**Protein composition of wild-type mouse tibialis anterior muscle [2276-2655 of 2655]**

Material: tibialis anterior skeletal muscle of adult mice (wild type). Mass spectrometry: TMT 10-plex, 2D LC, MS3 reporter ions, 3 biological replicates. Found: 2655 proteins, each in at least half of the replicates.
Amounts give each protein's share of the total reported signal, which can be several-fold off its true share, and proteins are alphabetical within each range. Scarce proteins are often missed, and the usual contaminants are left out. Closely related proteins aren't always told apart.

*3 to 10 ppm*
{"gene": "1110002E22Rik", "protein name": "Uncharacterized protein C4orf54 homolog"}
{"gene": "Abcb6", "protein name": "ATP-binding cassette sub-family B member 6"}
{"gene": "Atp6v1h", "protein name": "V-type proton ATPase subunit H"}
{"gene": "Birc6", "protein name": "Dual E2 ubiquitin-conjugating enzyme/E3 ubiquitin-protein ligase BIRC6"}
{"gene": "Cd55", "protein name": "Complement decay-accelerating factor, GPI-anchored"}
{"gene": "Chad", "protein name": "Chondroadherin"}
{"gene": "Chm", "protein name": "Rab proteins geranylgeranyltransferase component A 1"}
{"gene": "Clcn1", "protein name": "Chloride channel protein 1"}
{"gene": "Ctsl", "protein name": "Procathepsin L"}
{"gene": "Ddx17", "protein name": "Probable ATP-dependent RNA helicase DDX17"}
{"gene": "Dguok", "protein name": "Deoxyguanosine kinase, mitochondrial"}
{"gene": "Eps15", "protein name": "Epidermal growth factor receptor substrate 15"}
{"gene": "Ermp1", "protein name": "Endoplasmic reticulum metallopeptidase 1"}
{"gene": "Fam114a2", "protein name": "Protein FAM114A2"}
{"gene": "Fgf1", "protein name": "Fibroblast growth factor 1"}
{"gene": "Fn3krp", "protein name": "Ketosamine-3-kinase"}
{"gene": "Gde1", "protein name": "Glycerophosphodiester phosphodiesterase 1"}
{"gene": "Gdpd1", "protein name": "Lysophospholipase D GDPD1"}
{"gene": "Glrx2", "protein name": "Glutaredoxin-2, mitochondrial"}
{"gene": "Gorasp2", "protein name": "Golgi reassembly-stacking protein 2"}
{"gene": "Gpam", "protein name": "Glycerol-3-phosphate acyltransferase 1, mitochondrial"}
{"gene": "Hif1an", "protein name": "Hypoxia-inducible factor 1-alpha inhibitor"}
{"gene": "Hnrnph2", "protein name": "Heterogeneous nuclear ribonucleoprotein H2"}
{"gene": "Insr", "protein name": "Insulin receptor"}
{"gene": "Ipo9", "protein name": "Importin-9"}
{"gene": "Kctd12", "protein name": "BTB/POZ domain-containing protein KCTD12"}
{"gene": "Kif1c", "protein name": "Kinesin-like protein KIF1C"}
{"gene": "Kptn", "protein name": "KICSTOR complex protein kaptin"}
{"gene": "Map1b", "protein name": "Microtubule-associated protein 1B"}
{"gene": "Mapk9", "protein name": "Mitogen-activated protein kinase 9"}
{"gene": "Minpp1", "protein name": "Multiple inositol polyphosphate phosphatase 1"}
{"gene": "Mob4", "protein name": "MOB-like protein phocein"}
{"gene": "Mrpl44", "protein name": "Large ribosomal subunit protein mL44"}
{"gene": "Myof", "protein name": "Myoferlin"}
{"gene": "Nln", "protein name": "Neurolysin, mitochondrial"}
{"gene": "Nme3", "protein name": "Nucleoside diphosphate kinase 3"}
{"gene": "Nmnat1", "protein name": "Nicotinamide/nicotinic acid mononucleotide adenylyltransferase 1"}
{"gene": "Nqo1", "protein name": "NAD(P)H dehydrogenase [quinone] 1"}
{"gene": "Nt5c3b", "protein name": "7-methylguanosine phosphate-specific 5'-nucleotidase"}
{"gene": "Otud6b", "protein name": "Deubiquitinase OTUD6B"}
{"gene": "Pabpn1", "protein name": "Polyadenylate-binding protein 2"}
{"gene": "Pex14", "protein name": "Peroxisomal membrane protein PEX14"}
{"gene": "Ppp6r1", "protein name": "Serine/threonine-protein phosphatase 6 regulatory subunit 1"}
{"gene": "Selenof", "protein name": "Selenoprotein F"}
{"gene": "Serpinb9", "protein name": "Leukocyte elastase inhibitor"}
{"gene": "Sf3b6", "protein name": "Splicing factor 3B subunit 6"}
{"gene": "Slc25a51", "protein name": "Mitochondrial nicotinamide adenine dinucleotide transporter SLC25A51"}
{"gene": "Smc1a", "protein name": "Structural maintenance of chromosomes protein 1A"}
{"gene": "Smpd2", "protein name": "Sphingomyelin phosphodiesterase 2"}
{"gene": "Snrnp70", "protein name": "U1 small nuclear ribonucleoprotein 70 kDa"}
{"gene": "Steap3", "protein name": "Metalloreductase STEAP3"}
{"gene": "Yme1l1", "protein name": "ATP-dependent zinc metalloprotease YME1L1"}

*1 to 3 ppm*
{"gene": "1600014C10Rik", "protein name": "Protein C19orf12 homolog"}
{"gene": "Aaas", "protein name": "Aladin"}
{"gene": "Aak1", "protein name": "AP2-associated protein kinase 1"}
{"gene": "Aamp", "protein name": "Angio-associated migratory protein"}
{"gene": "Abcb10", "protein name": "ATP-binding cassette sub-family B member 10, mitochondrial"}
{"gene": "Abcd2", "protein name": "ATP-binding cassette sub-family D member 2"}
{"gene": "Abi3bp", "protein name": "ABI gene family, member 3 (NESH)-binding protein"}
{"gene": "Acly", "protein name": "ATP-citrate synthase"}
{"gene": "Acsl4", "protein name": "Long-chain-fatty-acid--CoA ligase 4"}
{"gene": "Adcy9", "protein name": "Adenylate cyclase type 9"}
{"gene": "Agps", "protein name": "Alkyldihydroxyacetonephosphate synthase, peroxisomal"}
{"gene": "Ahcyl1", "protein name": "S-adenosylhomocysteine hydrolase-like protein 1"}
{"gene": "Akap12", "protein name": "A-kinase anchor protein 12"}
{"gene": "Amy1", "protein name": "Alpha-amylase 1"}
{"gene": "Angptl7", "protein name": "Angiopoietin-related protein 7"}
{"gene": "Ap1m1", "protein name": "AP-1 complex subunit mu-1"}
{"gene": "Apoc3", "protein name": "Apolipoprotein C-III"}
{"gene": "Arhgap1", "protein name": "Rho GTPase-activating protein 1"}
{"gene": "Aspscr1", "protein name": "Tether containing UBX domain for GLUT4"}
{"gene": "Atg7", "protein name": "Ubiquitin-like modifier-activating enzyme ATG7"}
{"gene": "Atp6v0a1", "protein name": "V-type proton ATPase 116 kDa subunit a 1"}
{"gene": "Atp6v1d", "protein name": "V-type proton ATPase subunit D"}
{"gene": "Atxn2l", "protein name": "Ataxin-2-like protein"}
{"gene": "Bche", "protein name": "Cholinesterase"}
{"gene": "Brcc3", "protein name": "Lys-63-specific deubiquitinase BRCC36"}
{"gene": "Bsdc1", "protein name": "BSD domain-containing protein 1"}
{"gene": "Cacng6", "protein name": "Voltage-dependent calcium channel gamma-6 subunit"}
{"gene": "Cars2", "protein name": "Probable cysteine--tRNA ligase, mitochondrial"}
{"gene": "Ccny", "protein name": "Cyclin-Y"}
{"gene": "Ccpg1", "protein name": "Cell cycle progression protein 1"}
{"gene": "Cfi", "protein name": "Complement factor I"}
{"gene": "Chchd4", "protein name": "Mitochondrial intermembrane space import and assembly protein 40"}
{"gene": "Chd4", "protein name": "Chromodomain-helicase-DNA-binding protein 4"}
{"gene": "Chmp1a", "protein name": "Charged multivesicular body protein 1a"}
{"gene": "Chmp3", "protein name": "Charged multivesicular body protein 3"}
{"gene": "Cnn1", "protein name": "Calponin-1"}
{"gene": "Coa6", "protein name": "Cytochrome c oxidase assembly factor 6 homolog"}
{"gene": "Col22a1", "protein name": "Collagen, type XXII, alpha 1"}
{"gene": "Col5a1", "protein name": "Collagen alpha-1(V) chain"}
{"gene": "Col6a5", "protein name": "Collagen alpha-5(VI) chain"}
{"gene": "Colgalt1", "protein name": "Procollagen galactosyltransferase 1"}
{"gene": "Commd4", "protein name": "COMM domain-containing protein 4"}
{"gene": "Comp", "protein name": "Cartilage oligomeric matrix protein"}
{"gene": "Cpeb4", "protein name": "Cytoplasmic polyadenylation element-binding protein 4"}
{"gene": "Cpq", "protein name": "Carboxypeptidase Q"}
{"gene": "Cradd", "protein name": "Death domain-containing protein CRADD"}
{"gene": "Cux1", "protein name": "Homeobox protein cut-like 1"}
{"gene": "Cyfip1", "protein name": "Cytoplasmic FMR1-interacting protein 1"}
{"gene": "Cyp51a1", "protein name": "Lanosterol 14-alpha demethylase"}
{"gene": "Dcaf7", "protein name": "DDB1- and CUL4-associated factor 7"}
{"gene": "Dctn4", "protein name": "Dynactin subunit 4"}
{"gene": "Ddrgk1", "protein name": "DDRGK domain-containing protein 1"}
{"gene": "Ddx19a", "protein name": "ATP-dependent RNA helicase DDX19A"}
{"gene": "Dennd4c", "protein name": "DENN domain-containing protein 4C"}
{"gene": "Dnajc10", "protein name": "DnaJ homolog subfamily C member 10"}
{"gene": "Dnajc16", "protein name": "DnaJ homolog subfamily C member 16"}
{"gene": "Dnpep", "protein name": "Aspartyl aminopeptidase"}
{"gene": "Dohh", "protein name": "Deoxyhypusine hydroxylase"}
{"gene": "Echdc3", "protein name": "Enoyl-CoA hydratase domain-containing protein 3, mitochondrial"}
{"gene": "Eef1e1", "protein name": "Eukaryotic translation elongation factor 1 epsilon-1"}
{"gene": "Eif6", "protein name": "Eukaryotic translation initiation factor 6"}
{"gene": "Emc10", "protein name": "ER membrane protein complex subunit 10"}
{"gene": "Erbin", "protein name": "Erbin"}
{"gene": "Exoc2", "protein name": "Exocyst complex component 2"}
{"gene": "Exoc4", "protein name": "Exocyst complex component 4"}
{"gene": "Exoc5", "protein name": "Exocyst complex component 5"}
{"gene": "Exoc6", "protein name": "Exocyst complex component 6"}
{"gene": "Exoc8", "protein name": "Exocyst complex component 8"}
{"gene": "Faf2", "protein name": "FAS-associated factor 2"}
{"gene": "Fam234a", "protein name": "Protein FAM234A"}
{"gene": "Fastkd2", "protein name": "FAST kinase domain-containing protein 2, mitochondrial"}
{"gene": "Fuom", "protein name": "Fucose mutarotase"}
{"gene": "Galk2", "protein name": "N-acetylgalactosamine kinase"}
{"gene": "Galnt2", "protein name": "Polypeptide N-acetylgalactosaminyltransferase 2"}
{"gene": "Gatb", "protein name": "Glutamyl-tRNA(Gln) amidotransferase subunit B, mitochondrial"}
{"gene": "Gbf1", "protein name": "Golgi-specific brefeldin A-resistance guanine nucleotide exchange factor 1"}
{"gene": "Gcat", "protein name": "2-amino-3-ketobutyrate coenzyme A ligase, mitochondrial"}
{"gene": "Gclc", "protein name": "Glutamate--cysteine ligase catalytic subunit"}
{"gene": "Gga1", "protein name": "ADP-ribosylation factor-binding protein GGA1"}
{"gene": "Ggt5", "protein name": "Glutathione hydrolase 5 proenzyme"}
{"gene": "Gm11214", "protein name": "Predicted gene 11214"}
{"gene": "Gm20503", "protein name": "Guanine nucleotide-binding protein subunit gamma"}
{"gene": "Gm2a", "protein name": "Ganglioside GM2 activator"}
{"gene": "Gnai3", "protein name": "Guanine nucleotide-binding protein G(i) subunit alpha-3"}
{"gene": "Gpld1", "protein name": "Phosphatidylinositol-glycan-specific phospholipase D"}
{"gene": "Grwd1", "protein name": "Glutamate-rich WD repeat-containing protein 1"}
{"gene": "Gss", "protein name": "Glutathione synthetase"}
{"gene": "Hdgfl3", "protein name": "Hepatoma-derived growth factor-related protein 3"}
{"gene": "Heatr3", "protein name": "HEAT repeat-containing protein 3"}
{"gene": "Hint3", "protein name": "Adenosine 5'-monophosphoramidase HINT3"}
{"gene": "Hnmt", "protein name": "Histamine N-methyltransferase"}
{"gene": "Hook1", "protein name": "Protein Hook homolog 1"}
{"gene": "Iah1", "protein name": "Isoamyl acetate-hydrolyzing esterase 1 homolog"}
{"gene": "Igbp1", "protein name": "Immunoglobulin-binding protein 1"}
{"gene": "Ilvbl", "protein name": "2-hydroxyacyl-CoA lyase 2"}
{"gene": "Inpp5a", "protein name": "Inositol polyphosphate-5-phosphatase A"}
{"gene": "Itih5", "protein name": "Inter-alpha-trypsin inhibitor heavy chain H5"}
{"gene": "Kcnc2", "protein name": "Voltage-gated potassium channel KCNC2"}
{"gene": "Kif13b", "protein name": "Kinesin family member 13B"}
{"gene": "Klc4", "protein name": "Kinesin light chain 4"}
{"gene": "Klkb1", "protein name": "Plasma kallikrein"}
{"gene": "Lmf1", "protein name": "Lipase maturation factor 1"}
{"gene": "Lrba", "protein name": "Lipopolysaccharide-responsive and beige-like anchor protein"}
{"gene": "Lrp1", "protein name": "Prolow-density lipoprotein receptor-related protein 1"}
{"gene": "Luc7l3", "protein name": "Luc7-like protein 3"}
{"gene": "Mad2l1bp", "protein name": "MAD2L1-binding protein"}
{"gene": "Map1s", "protein name": "Microtubule-associated protein 1S"}
{"gene": "Mars2", "protein name": "Methionine--tRNA ligase, mitochondrial"}
{"gene": "Mesd", "protein name": "LRP chaperone MESD"}
{"gene": "Metap1d", "protein name": "Methionine aminopeptidase 1D, mitochondrial"}
{"gene": "Mien1", "protein name": "Migration and invasion enhancer 1"}
{"gene": "Mrpl18", "protein name": "Large ribosomal subunit protein uL18m"}
{"gene": "Mrpl21", "protein name": "Large ribosomal subunit protein bL21m"}
{"gene": "Mrpl28", "protein name": "Large ribosomal subunit protein bL28m"}
{"gene": "Mrps35", "protein name": "Small ribosomal subunit protein mS35"}
{"gene": "Mtfr1l", "protein name": "Mitochondrial fission regulator 1-like"}
{"gene": "Mtmr9", "protein name": "Myotubularin-related protein 9"}
{"gene": "Myh6", "protein name": "Myosin-6"}
{"gene": "Naprt", "protein name": "Nicotinate phosphoribosyltransferase"}
{"gene": "Nop56", "protein name": "Nucleolar protein 56"}
{"gene": "Npc2", "protein name": "NPC intracellular cholesterol transporter 2"}
{"gene": "Nub1", "protein name": "NEDD8 ultimate buster 1"}
{"gene": "Nudcd1", "protein name": "NudC domain-containing protein 1"}
{"gene": "Nudt18", "protein name": "8-oxo-dGDP phosphatase NUDT18"}
{"gene": "Nudt19", "protein name": "Acyl-coenzyme A diphosphatase NUDT19"}
{"gene": "Nudt8", "protein name": "Mitochondrial coenzyme A diphosphatase NUDT8"}
{"gene": "Nup155", "protein name": "Nuclear pore complex protein Nup155"}
{"gene": "Nup93", "protein name": "Nuclear pore complex protein Nup93"}
{"gene": "Osgep", "protein name": "tRNA N6-adenosine threonylcarbamoyltransferase"}
{"gene": "Otud7b", "protein name": "OTU domain-containing protein 7B"}
{"gene": "Oxr1", "protein name": "Oxidation resistance protein 1"}
{"gene": "Palld", "protein name": "Palladin"}
{"gene": "Pbdc1", "protein name": "Protein PBDC1"}
{"gene": "Pck2", "protein name": "Phosphoenolpyruvate carboxykinase [GTP], mitochondrial"}
{"gene": "Pcm1", "protein name": "Pericentriolar material 1 protein"}
{"gene": "Pctp", "protein name": "Phosphatidylcholine transfer protein"}
{"gene": "Pdcl3", "protein name": "Phosducin-like protein 3"}
{"gene": "Pde4d", "protein name": "3',5'-cyclic-AMP phosphodiesterase 4D"}
{"gene": "Pdf", "protein name": "Peptide deformylase, mitochondrial"}
{"gene": "Pdxk", "protein name": "Pyridoxal kinase"}
{"gene": "Pex5", "protein name": "Peroxisomal targeting signal 1 receptor"}
{"gene": "Pgap1", "protein name": "GPI inositol-deacylase"}
{"gene": "Pgrmc2", "protein name": "Membrane-associated progesterone receptor component 2"}
{"gene": "Pigk", "protein name": "GPI-anchor transamidase"}
{"gene": "Pigs", "protein name": "GPI-anchor transamidase component PIGS"}
{"gene": "Popdc1", "protein name": "Popeye domain-containing protein 1"}
{"gene": "Ppm1l", "protein name": "Protein phosphatase 1L"}
{"gene": "Ppp1r12a", "protein name": "Protein phosphatase 1 regulatory subunit 12A"}
{"gene": "Ppp2r5b", "protein name": "Serine/threonine-protein phosphatase 2A 56 kDa regulatory subunit beta isoform"}
{"gene": "Ppp2r5e", "protein name": "Serine/threonine-protein phosphatase 2A 56 kDa regulatory subunit epsilon isoform"}
{"gene": "Ppp6r2", "protein name": "Serine/threonine-protein phosphatase 6 regulatory subunit 2"}
{"gene": "Prkg1", "protein name": "cGMP-dependent protein kinase 1"}
{"gene": "Ptbp2", "protein name": "Polypyrimidine tract-binding protein 2"}
{"gene": "Ptgis", "protein name": "Prostacyclin synthase"}
{"gene": "Rab3gap1", "protein name": "Rab3 GTPase-activating protein catalytic subunit"}
{"gene": "Rab3gap2", "protein name": "Rab3 GTPase-activating protein non-catalytic subunit"}
{"gene": "Rab3ip", "protein name": "Rab-3A-interacting protein"}
{"gene": "Rabgap1", "protein name": "Rab GTPase-activating protein 1"}
{"gene": "Rabl6", "protein name": "Rab-like protein 6"}
{"gene": "Ranbp2", "protein name": "E3 SUMO-protein ligase RanBP2"}
{"gene": "Rbbp4", "protein name": "Histone-binding protein RBBP4"}
{"gene": "Rbbp9", "protein name": "Serine hydrolase RBBP9"}
{"gene": "Rbm39", "protein name": "RNA-binding protein 39"}
{"gene": "Rhob", "protein name": "Rho-related GTP-binding protein RhoB"}
{"gene": "Rhot1", "protein name": "Mitochondrial Rho GTPase 1"}
{"gene": "Rnmt", "protein name": "mRNA cap guanine-N(7) methyltransferase"}
{"gene": "Rock2", "protein name": "Rho-associated protein kinase 2"}
{"gene": "Rpa3", "protein name": "Replication protein A 14 kDa subunit"}
{"gene": "Rprd1b", "protein name": "Regulation of nuclear pre-mRNA domain-containing protein 1B"}
{"gene": "Rps6kb2", "protein name": "Ribosomal protein S6 kinase beta-2"}
{"gene": "Rrm2b", "protein name": "Ribonucleoside-diphosphate reductase subunit M2 B"}
{"gene": "Sae1", "protein name": "SUMO-activating enzyme subunit 1"}
{"gene": "Sbf1", "protein name": "Myotubularin-related protein 5"}
{"gene": "Scamp1", "protein name": "Secretory carrier-associated membrane protein 1"}
{"gene": "Scfd2", "protein name": "Sec1 family domain-containing protein 2"}
{"gene": "Sec24a", "protein name": "Protein transport protein Sec24A"}
{"gene": "Septin9", "protein name": "Septin-9"}
{"gene": "Serpine2", "protein name": "Glia-derived nexin"}
{"gene": "Sirt3", "protein name": "NAD-dependent protein deacetylase sirtuin-3"}
{"gene": "Skic8", "protein name": "Superkiller complex protein 8"}
{"gene": "Skt", "protein name": "Sickle tail protein"}
{"gene": "Slc25a24", "protein name": "Mitochondrial adenyl nucleotide antiporter SLC25A24"}
{"gene": "Slc35b1", "protein name": "Solute carrier family 35 member B1"}
{"gene": "Smarce1", "protein name": "SWI/SNF-related matrix-associated actin-dependent regulator of chromatin subfamily E member 1"}
{"gene": "Smu1", "protein name": "WD40 repeat-containing protein SMU1"}
{"gene": "Smug1", "protein name": "Single-strand selective monofunctional uracil DNA glycosylase"}
{"gene": "Smyd5", "protein name": "Protein-lysine N-trimethyltransferase SMYD5"}
{"gene": "Snap47", "protein name": "Synaptosomal-associated protein 47"}
{"gene": "Snx9", "protein name": "Sorting nexin-9"}
{"gene": "Sqstm1", "protein name": "Sequestosome-1"}
{"gene": "St3gal6", "protein name": "Type 2 lactosamine alpha-2,3-sialyltransferase"}
{"gene": "Sts", "protein name": "Steryl-sulfatase"}
{"gene": "Stx7", "protein name": "Syntaxin-7"}
{"gene": "Tab1", "protein name": "TGF-beta-activated kinase 1 and MAP3K7-binding protein 1"}
{"gene": "Tars2", "protein name": "Threonine--tRNA ligase, mitochondrial"}
{"gene": "Tbca", "protein name": "Tubulin-specific chaperone A"}
{"gene": "Tbce", "protein name": "Tubulin-specific chaperone E"}
{"gene": "Tbcel", "protein name": "Tubulin-specific chaperone cofactor E-like protein"}
{"gene": "Tcea1", "protein name": "Transcription elongation factor A protein 1"}
{"gene": "Tcof1", "protein name": "Treacle protein"}
{"gene": "Thnsl1", "protein name": "Threonine synthase-like 1"}
{"gene": "Timm10b", "protein name": "Mitochondrial import inner membrane translocase subunit Tim10 B"}
{"gene": "Tnpo3", "protein name": "Transportin-3"}
{"gene": "Top3b", "protein name": "DNA topoisomerase 3-beta-1"}
{"gene": "Tprkb", "protein name": "EKC/KEOPS complex subunit Tprkb"}
{"gene": "Trabd", "protein name": "TraB domain-containing protein"}
{"gene": "Trak1", "protein name": "Trafficking kinesin-binding protein 1"}
{"gene": "Triap1", "protein name": "TP53-regulated inhibitor of apoptosis 1"}
{"gene": "Trmt10c", "protein name": "tRNA methyltransferase 10 homolog C"}
{"gene": "Trmt112", "protein name": "Multifunctional methyltransferase subunit TRM112-like protein"}
{"gene": "Ttc1", "protein name": "Tetratricopeptide repeat protein 1"}
{"gene": "Uap1", "protein name": "UDP-N-acetylhexosamine pyrophosphorylase"}
{"gene": "Uap1l1", "protein name": "UDP-N-acetylhexosamine pyrophosphorylase-like protein 1"}
{"gene": "Uba2", "protein name": "SUMO-activating enzyme subunit 2"}
{"gene": "Ube2g2", "protein name": "Ubiquitin-conjugating enzyme E2 G2"}
{"gene": "Ube2o", "protein name": "(E3-independent) E2 ubiquitin-conjugating enzyme UBE2O"}
{"gene": "Ubqln1", "protein name": "Ubiquilin-1"}
{"gene": "Ubxn4", "protein name": "UBX domain-containing protein 4"}
{"gene": "Uchl5", "protein name": "Ubiquitin carboxyl-terminal hydrolase isozyme L5"}
{"gene": "Usp10", "protein name": "Ubiquitin carboxyl-terminal hydrolase 10"}
{"gene": "Usp13", "protein name": "Ubiquitin carboxyl-terminal hydrolase 13"}
{"gene": "Vac14", "protein name": "Protein VAC14 homolog"}
{"gene": "Vamp1", "protein name": "Vesicle-associated membrane protein 1"}
{"gene": "Vkorc1l1", "protein name": "Vitamin K epoxide reductase complex subunit 1-like protein 1"}
{"gene": "Vps13d", "protein name": "Vacuolar protein sorting 13D"}
{"gene": "Vps16", "protein name": "Vacuolar protein sorting-associated protein 16 homolog"}
{"gene": "Vti1b", "protein name": "Vesicle transport through interaction with t-SNAREs homolog 1B"}
{"gene": "Vwf", "protein name": "von Willebrand factor"}
{"gene": "Wdr12", "protein name": "Ribosome biogenesis protein WDR12"}
{"gene": "Wdr77", "protein name": "Methylosome protein WDR77"}
{"gene": "Wdr82", "protein name": "WD repeat-containing protein 82"}
{"gene": "Zng1", "protein name": "Zinc-regulated GTPase metalloprotein activator 1"}

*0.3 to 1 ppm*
{"symbol": "Add3", "protein name": "Gamma-adducin"}
{"symbol": "Agfg1", "protein name": "Arf-GAP domain and FG repeat-containing protein 1"}
{"symbol": "Aldh1l2", "protein name": "Mitochondrial 10-formyltetrahydrofolate dehydrogenase"}
{"symbol": "Ankfy1", "protein name": "Rabankyrin-5"}
{"symbol": "Ap4e1", "protein name": "AP-4 complex subunit epsilon-1"}
{"symbol": "Aplp2", "protein name": "Amyloid beta precursor like protein 2"}
{"symbol": "Armc8", "protein name": "Armadillo repeat-containing protein 8"}
{"symbol": "Aspa", "protein name": "Aspartoacylase"}
{"symbol": "Ass1", "protein name": "Argininosuccinate synthase"}
{"symbol": "Atp2a3", "protein name": "Sarcoplasmic/endoplasmic reticulum calcium ATPase 3"}
{"symbol": "Atp2b4", "protein name": "Plasma membrane calcium-transporting ATPase 4"}
{"symbol": "Atxn2", "protein name": "Ataxin-2"}
{"symbol": "Bak1", "protein name": "Bcl-2 homologous antagonist/killer"}
{"symbol": "C8g", "protein name": "Complement component C8 gamma chain"}
{"symbol": "C9", "protein name": "Complement component C9"}
{"symbol": "Ccdc22", "protein name": "Coiled-coil domain-containing protein 22"}
{"symbol": "Cdc42bpa", "protein name": "Serine/threonine-protein kinase MRCK alpha"}
{"symbol": "Chmp7", "protein name": "Charged multivesicular body protein 7"}
{"symbol": "Dcaf6", "protein name": "DDB1- and CUL4-associated factor 6"}
{"symbol": "Ddo", "protein name": "D-aspartate oxidase"}
{"symbol": "Dhx30", "protein name": "ATP-dependent RNA helicase DHX30"}
{"symbol": "Dnajb2", "protein name": "DnaJ homolog subfamily B member 2"}
{"symbol": "Dnajc13", "protein name": "DnaJ heat shock protein family (Hsp40) member C13"}
{"symbol": "Dock6", "protein name": "Dedicator of cytokinesis protein 6"}
{"symbol": "Dus3l", "protein name": "tRNA-dihydrouridine(47) synthase [NAD(P)(+)]-like"}
{"symbol": "Ecd", "protein name": "Protein ecdysoneless homolog"}
{"symbol": "Fcgrt", "protein name": "IgG receptor FcRn large subunit p51"}
{"symbol": "Gbp9", "protein name": "Guanylate-binding protein 9"}
{"symbol": "Gfpt1", "protein name": "Glutamine--fructose-6-phosphate aminotransferase [isomerizing] 1"}
{"symbol": "Gipc1", "protein name": "PDZ domain-containing protein GIPC1"}
{"symbol": "Git1", "protein name": "ARF GTPase-activating protein GIT1"}
{"symbol": "Golga2", "protein name": "Golgin subfamily A member 2"}
{"symbol": "Hs1bp3", "protein name": "HCLS1-binding protein 3"}
{"symbol": "Igf2r", "protein name": "Cation-independent mannose-6-phosphate receptor"}
{"symbol": "Irf3", "protein name": "Interferon regulatory factor 3"}
{"symbol": "Itsn1", "protein name": "Intersectin-1"}
{"symbol": "Kif21a", "protein name": "Kinesin-like protein KIF21A"}
{"symbol": "Kpna6", "protein name": "Importin subunit alpha-7"}
{"symbol": "Limd1", "protein name": "LIM domain-containing protein 1"}
{"symbol": "Lin7c", "protein name": "Protein lin-7 homolog C"}
{"symbol": "Lmod1", "protein name": "Leiomodin-1"}
{"symbol": "Lpin1", "protein name": "Phosphatidate phosphatase LPIN1"}
{"symbol": "Mt2", "protein name": "Metallothionein-2"}
{"symbol": "Mtpap", "protein name": "Poly(A) RNA polymerase, mitochondrial"}
{"symbol": "Myg1", "protein name": "MYG1 exonuclease"}
{"symbol": "Myo1d", "protein name": "Unconventional myosin-Id"}
{"symbol": "Numa1", "protein name": "Nuclear mitotic apparatus protein 1"}
{"symbol": "Nup107", "protein name": "Nuclear pore complex protein Nup107"}
{"symbol": "Nup133", "protein name": "Nuclear pore complex protein Nup133"}
{"symbol": "Pdcd4", "protein name": "Programmed cell death protein 4"}
{"symbol": "Pdxdc1", "protein name": "Pyridoxal-dependent decarboxylase domain-containing protein 1"}
{"symbol": "Pdxp", "protein name": "Chronophin"}
{"symbol": "Pgm2l1", "protein name": "Glucose 1,6-bisphosphate synthase"}
{"symbol": "Pgpep1", "protein name": "Pyroglutamyl-peptidase 1"}
{"symbol": "Pla2g4d", "protein name": "Cytosolic phospholipase A2 delta"}
{"symbol": "Pla2g4e", "protein name": "Cytosolic phospholipase A2 epsilon"}
{"symbol": "Plin1", "protein name": "Perilipin-1"}
{"symbol": "Pnpla8", "protein name": "Calcium-independent phospholipase A2-gamma"}
{"symbol": "Ppox", "protein name": "Protoporphyrinogen oxidase"}
{"symbol": "Ptpn23", "protein name": "Tyrosine-protein phosphatase non-receptor type 23"}
{"symbol": "Rabep1", "protein name": "Rab GTPase-binding effector protein 1"}
{"symbol": "Rilpl1", "protein name": "RILP-like protein 1"}
{"symbol": "Sacs", "protein name": "Sacsin"}
{"symbol": "Scly", "protein name": "Selenocysteine lyase"}
{"symbol": "Scrib", "protein name": "Protein scribble homolog"}
{"symbol": "Sec23ip", "protein name": "SEC23-interacting protein"}
{"symbol": "Sel1l", "protein name": "Protein sel-1 homolog 1"}
{"symbol": "Shoc2", "protein name": "Leucine-rich repeat protein SHOC-2"}
{"symbol": "Slc25a29", "protein name": "Mitochondrial basic amino acids transporter"}
{"symbol": "Srrt", "protein name": "Serrate RNA effector molecule homolog"}
{"symbol": "Stk11", "protein name": "Serine/threonine-protein kinase STK11"}
{"symbol": "Tbcc", "protein name": "Tubulin-specific chaperone C"}
{"symbol": "Tkfc", "protein name": "Triokinase/FMN cyclase"}
{"symbol": "Tmem30a", "protein name": "Cell cycle control protein 50A"}
{"symbol": "Tnn", "protein name": "Tenascin-N"}
{"symbol": "Trappc8", "protein name": "Trafficking protein particle complex 8"}
{"symbol": "Tsc2", "protein name": "Tuberin"}
{"symbol": "Ubr2", "protein name": "E3 ubiquitin-protein ligase UBR2"}
{"symbol": "Ugdh", "protein name": "UDP-glucose 6-dehydrogenase"}
{"symbol": "Upf2", "protein name": "Regulator of nonsense transcripts 2"}
{"symbol": "Vps13a", "protein name": "Intermembrane lipid transfer protein VPS13A"}
{"symbol": "Wls", "protein name": "Protein wntless homolog"}
{"symbol": "Yes1", "protein name": "Tyrosine-protein kinase Yes"}
{"symbol": "Yif1b", "protein name": "Protein YIF1B"}

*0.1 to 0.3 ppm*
{"symbol": "Ahsa2", "protein name": "Activator of 90 kDa heat shock protein ATPase homolog 2"}
{"symbol": "Ccs", "protein name": "Copper chaperone for superoxide dismutase"}
{"symbol": "Ctf1", "protein name": "Cardiotrophin-1"}
{"symbol": "Gnpda2", "protein name": "Glucosamine-6-phosphate deaminase 2"}
{"symbol": "Hdac2", "protein name": "Histone deacetylase 2"}
{"symbol": "Mkln1", "protein name": "Muskelin"}
{"symbol": "Morf4l1", "protein name": "Mortality factor 4-like protein 1"}
{"symbol": "Myh15", "protein name": "Myosin, heavy chain 15"}
{"symbol": "Ndc1", "protein name": "Nucleoporin NDC1"}
{"symbol": "Otud4", "protein name": "OTU domain-containing protein 4"}
{"symbol": "Rps6kb1", "protein name": "Ribosomal protein S6 kinase beta-1"}
{"symbol": "Sympk", "protein name": "Symplekin"}